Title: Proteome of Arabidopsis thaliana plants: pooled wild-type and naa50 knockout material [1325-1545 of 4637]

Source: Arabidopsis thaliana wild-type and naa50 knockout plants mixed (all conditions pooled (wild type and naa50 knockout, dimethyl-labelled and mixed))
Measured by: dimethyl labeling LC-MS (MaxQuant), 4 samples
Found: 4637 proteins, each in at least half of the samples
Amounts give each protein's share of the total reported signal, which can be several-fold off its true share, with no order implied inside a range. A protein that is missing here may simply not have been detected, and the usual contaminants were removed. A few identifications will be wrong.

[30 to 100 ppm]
Gene name	Protein name
AAE7	Acetate/butyrate--CoA ligase AAE7, peroxisomal
AATP1	ADP,ATP carrier protein 1, chloroplastic
ABCC14	ABC transporter C family member 14
ABCF1	ABC transporter F family member 1
ACCT2	Acetyl-CoA acetyltransferase 2
AGT2	Alanine--glyoxylate aminotransferase 2 homolog 1, mitochondrial
AKHSDH1	Bifunctional aspartokinase/homoserine dehydrogenase 1, chloroplastic
AKR4C8	Aldo-keto reductase family 4 member C8
ALB3	Inner membrane protein ALBINO3, chloroplastic
ALEU	Thiol protease aleurain
AOC1	Allene oxide cyclase 1, chloroplastic
AOC3	Allene oxide cyclase 3, chloroplastic
AOC4	Allene oxide cyclase 4, chloroplastic
APG	GDSL esterase/lipase APG
ASPG1	Protein ASPARTIC PROTEASE IN GUARD CELL 1
At1g01080	RNA-binding (RRM/RBD/RNP motifs) family protein
At1g01170	(thale cress) hypothetical protein
At1g04040	At1g04040/F21M11_2
At1g06760	Histone H1.1
AT1G17100.1	haem-binding protein 1
At1g18270	Ketose-bisphosphate aldolase class-II family protein
AT1G29250.1	
At1g30730	Berberine bridge enzyme-like 11
At1g42960	Inner membrane localized protein
AT1G48620.1	high mobility group A5
AT1G49670.1	
At1g50450	Saccharopine dehydrogenase NADP binding domain-containing protein
AT1G51400.1	
At1g55450	S-adenosyl-L-methionine-dependent methyltransferases superfamily protein
At1g60710	Probable aldo-keto reductase 4
At1g62020	Coatomer subunit alpha-1
At1g67680	Signal recognition particle subunit SRP72
At1g73110	Ribulose bisphosphate carboxylase/oxygenase activase, chloroplastic
AT1G80030	DNA J protein A7
At2g14880	DM2 domain-containing protein
At2g21160	Translocon-associated protein subunit alpha
At2g21250	NAD(P)-linked oxidoreductase superfamily protein
At2g21530	At2g21530
AT2G21620	RESPONSIVE TO DESICCATION 2
At2g22230	3-hydroxyacyl-[acyl-carrier-protein] dehydratase
At2g24280	Alpha/beta-Hydrolases superfamily protein
At2g36885	Expressed protein
At2g40660	Nucleic acid-binding, OB-fold-like protein
At2g48020	Sugar transporter ERD6-like 7
At3g03100	Probable NADH dehydrogenase [ubiquinone] 1 alpha subcomplex subunit 12
At3g08740	Elongation factor P (EF-P) family protein
AT3G11070.1	
At3g12390	Nascent polypeptide-associated complex subunit alpha-like protein 1
At3g15090	AT3g15090/K15M2_24
At3g19010	Fe2OG dioxygenase domain-containing protein
At3g24190	AT3g24190/MUJ8_17
AT3G28300.1	
At3g48140	(thale cress) hypothetical protein
At3g49470	Nascent polypeptide-associated complex subunit alpha-like protein 2
At3g53180	nodulin/glutamine synthase-like protein
At3g54440	beta-galactosidase
AT3G55220.1	spliceosome-associated protein 130 b,Arabidopsis thaliana spliceosome-associated protein 130 b
At3g57050	Cystathionine beta-lyase, chloroplastic
At3g57890	TBCC domain-containing protein 1
At3g62530	Uncharacterized protein At3g62530
At4g03200	Uncharacterized protein At4g03200
At4g09750	NAD(P)-binding Rossmann-fold superfamily protein
At4g10300	(S)-ureidoglycine aminohydrolase cupin domain-containing protein
At4g12830	AT4g12830/T20K18_180
AT4G16450.2	
At4g18440	Adenylosuccinate lyase
At4g25140	Oleosin 18.5 kDa
At4g27585	stomatin-like protein 1
At4g29120	Probable 3-hydroxyisobutyrate dehydrogenase-like 1, mitochondrial
At4g34920	Phosphatidylinositol-specific phospholipase C X domain-containing protein
At4g36750	Probable NAD(P)H dehydrogenase (quinone) FQR1-like 2
At4g39150	AT4g39150/T22F8_50
AT4G39960.2	DNA J protein A5
At5g05200	Uncharacterized aarF domain-containing protein kinase At5g05200, chloroplastic
AT5G08570.3	
At5g14590	Isocitrate dehydrogenase [NADP], chloroplastic/mitochondrial
At5g15910	NAD(P)-binding Rossmann-fold superfamily protein
At5g36230	ARM repeat superfamily protein
At5g38520	AB hydrolase-1 domain-containing protein
At5g38940	Germin-like protein subfamily 1 member 11
At5g39410	Probable mitochondrial saccharopine dehydrogenase-like oxidoreductase At5g39410
AT5G42090.1	
At5g45170	Haloacid dehalogenase-like hydrolase (HAD) superfamily protein
At5g47030	ATP synthase subunit delta', mitochondrial
At5g61510	Probable quinone oxidoreductase
At5g65750	2-oxoglutarate dehydrogenase, E1 component
ATX1	Copper transport protein ATX1
BASS2	Sodium/pyruvate cotransporter BASS2, chloroplastic
BG2	Glucan endo-1,3-beta-glucosidase, acidic isoform
BGAL4	Beta-galactosidase 4
BGAL8	Beta-galactosidase 8
BSK1	Serine/threonine-protein kinase BSK1
BSK7	Serine/threonine-protein kinase BSK7
CAD5	Cinnamyl alcohol dehydrogenase 5
CARK1	Receptor-like cytoplasmic kinase 1
CAT1	Catalase-1
CHI	Endochitinase CHI
CLMP1	Protein CLMP1
CLO	110 kDa U5 small nuclear ribonucleoprotein component CLO
COX3	Cytochrome c oxidase subunit 3
CP29A	29 kDa ribonucleoprotein, chloroplastic
CPFTSY	Cell division protein FtsY homolog, chloroplastic
CPK5	Calcium-dependent protein kinase 5
CRRSP55	Cysteine-rich repeat secretory protein 55
CYCLASE1	Cyclase-like protein 1
CYP84A1	Cytochrome P450 84A1
DCD	Bifunctional D-cysteine desulfhydrase/1-aminocyclopropane-1-carboxylate deaminase, mitochondrial
DHQS	3-dehydroquinate synthase, chloroplastic
DRP1E	Phragmoplastin DRP1E
DRP3A	Dynamin-related protein 3A
EBM	Mannosylglycoprotein endo-beta-mannosidase
EMB1144	Chorismate synthase, chloroplastic
EMB3004	Bifunctional 3-dehydroquinate dehydratase/shikimate dehydrogenase, chloroplastic
ERD7	Protein EARLY-RESPONSIVE TO DEHYDRATION 7, chloroplastic
ERF1-2	Eukaryotic peptide chain release factor subunit 1-2
FAB2	Stearoyl-[acyl-carrier-protein] 9-desaturase 7, chloroplastic
FAX1	Protein FATTY ACID EXPORT 1, chloroplastic
FLA7	Fasciclin-like arabinogalactan protein 7
FLOT1/FLOT2	Flotillin-like protein 1
FLU	Protein FLUORESCENT IN BLUE LIGHT, chloroplastic
FTRC	Ferredoxin-thioredoxin reductase catalytic chain, chloroplastic
GRXC2	Glutaredoxin-C2
GRXS16	Bifunctional monothiol glutaredoxin-S16, chloroplastic
GSH2	Glutathione synthetase, chloroplastic
GSTL2	Glutathione S-transferase L2, chloroplastic
GSTT1	Glutathione S-transferase T1
GYRBM	DNA gyrase subunit B, mitochondrial
HDT2	Histone deacetylase HDT2
HIR2	Hypersensitive-induced response protein 2
HISN1B	ATP phosphoribosyltransferase 2, chloroplastic
HMGB3	High mobility group B protein 3
HP30-1	Chloroplastic import inner membrane translocase subunit HP30-1
INVE	Alkaline/neutral invertase E, chloroplastic
JAL33	Jacalin-related lectin 33
KAS2	3-oxoacyl-[acyl-carrier-protein] synthase II, chloroplastic
LACS6	Long chain acyl-CoA synthetase 6, peroxisomal
LSF1	Phosphoglucan phosphatase LSF1, chloroplastic
LTL1	GDSL esterase/lipase LTL1
MAGO	Protein mago nashi homolog
MCCA	Methylcrotonoyl-CoA carboxylase subunit alpha, mitochondrial
MPC1	Mitochondrial pyruvate carrier 1
MSBP1	Membrane steroid-binding protein 1
MSI4	WD-40 repeat-containing protein MSI4
MUR1	GDP-mannose 4,6 dehydratase 2
NAD-ME1	NAD-dependent malic enzyme 1, mitochondrial
ndhJ	NAD(P)H-quinone oxidoreductase subunit J, chloroplastic
ndhN	NAD(P)H-quinone oxidoreductase subunit N, chloroplastic
NMT1	Glycylpeptide N-tetradecanoyltransferase 1
NRP1	NAP1-related protein 1
NSF	Vesicle-fusing ATPase
NTF2B	Nuclear transport factor 2B
OEP24B	Outer envelope pore protein 24B, chloroplastic
OVA1	Methionine--tRNA ligase, chloroplastic/mitochondrial
OVA3	Glutamate--tRNA ligase, chloroplastic/mitochondrial
OVA4	Tryptophan--tRNA ligase, chloroplastic/mitochondrial
PAO	Pheophorbide a oxygenase, chloroplastic
PAP10	Purple acid phosphatase 10
PAT1	Anthranilate phosphoribosyltransferase, chloroplastic
PBA1	Proteasome subunit beta type-6
PBC1	Proteasome subunit beta type-3-A
PDIL1-3	Protein disulfide isomerase-like 1-3
PDS	15-cis-phytoene desaturase, chloroplastic/chromoplastic
PDS5A	Sister chromatid cohesion protein PDS5 homolog A
PDS5C	Sister chromatid cohesion protein PDS5 homolog C
PER23	Peroxidase 23
PER3	Peroxidase 3
PER34	Peroxidase 34
PER71	Peroxidase 71
PGM1	2,3-bisphosphoglycerate-independent phosphoglycerate mutase 1
PHB2	Prohibitin-2, mitochondrial
PHT2-1	Inorganic phosphate transporter 2-1, chloroplastic
PIP1-5	Probable aquaporin PIP1-5
PKP3	Plastidial pyruvate kinase 3, chloroplastic
PMM	Phosphomannomutase
PNSL1	Photosynthetic NDH subunit of lumenal location 1, chloroplastic
PP2A4/PP2A3	Serine/threonine-protein phosphatase PP2A-4 catalytic subunit
PPI1	Proton pump-interactor 1
PRS4	Ribose-phosphate pyrophosphokinase 4
PSBT	Photosystem II 5 kDa protein, chloroplastic
PTC52	Protochlorophyllide-dependent translocon component 52, chloroplastic
QCR9	Cytochrome b-c1 complex subunit 9, mitochondrial
RABD2A	Ras-related protein RABD2a
RAF1.1	Rubisco accumulation factor 1.1, chloroplastic
RAF1.2	Rubisco accumulation factor 1.2, chloroplastic
RD19A	Cysteine protease RD19A
RH6	DEAD-box ATP-dependent RNA helicase 6
RHD3	Protein ROOT HAIR DEFECTIVE 3
RPN12A	26S proteasome non-ATPase regulatory subunit 8 homolog A
RPS24B	Small ribosomal subunit protein eS24y
RPS6	Small ribosomal subunit protein bS6c
RPT5A	26S proteasome regulatory subunit 6A homolog A
SBE2.2	1,4-alpha-glucan-branching enzyme 2-2, chloroplastic/amyloplastic
SBT1.8	Subtilisin-like protease SBT1.8
SBT4.12	Subtilisin-like protease SBT4.12
SCPL24	Serine carboxypeptidase 24
SCPL8	Serine carboxypeptidase-like 8
SDH6	Succinate dehydrogenase subunit 6, mitochondrial
SEC10a	Exocyst complex component SEC10a
SEC24A	Protein transport protein SEC24 A
SKU5	Monocopper oxidase-like protein SKU5
SQD1	UDP-sulfoquinovose synthase, chloroplastic
STIC2	Nucleoid-associated protein At2g24020, chloroplastic
SUS1	Sucrose synthase 1
SYNO	Asparagine--tRNA ligase, chloroplastic/mitochondrial
TET8	Tetraspanin-8
TIC22	Protein TIC 22, chloroplastic
TIF3H1	Eukaryotic translation initiation factor 3 subunit H
TMN3	Transmembrane 9 superfamily member 3
TOC34	Translocase of chloroplast 34, chloroplastic
TPS7	Probable alpha,alpha-trehalose-phosphate synthase [UDP-forming] 7
TRX5	Thioredoxin H5
U2A'	U2 small nuclear ribonucleoprotein A'
UBP11	Putative ubiquitin carboxyl-terminal hydrolase 11
UCR1-1/UCR1-2	Cytochrome b-c1 complex subunit Rieske-1, mitochondrial
UGE1	Bifunctional UDP-glucose 4-epimerase and UDP-xylose 4-epimerase 1
UVR8	Ultraviolet-B receptor UVR8
VAMP711/VAMP712	Vesicle-associated membrane protein 711
VLN3	Villin-3
VTC4	Inositol-phosphate phosphatase
ycf4	Photosystem I assembly protein Ycf4
ZDS1	Zeta-carotene desaturase, chloroplastic/chromoplastic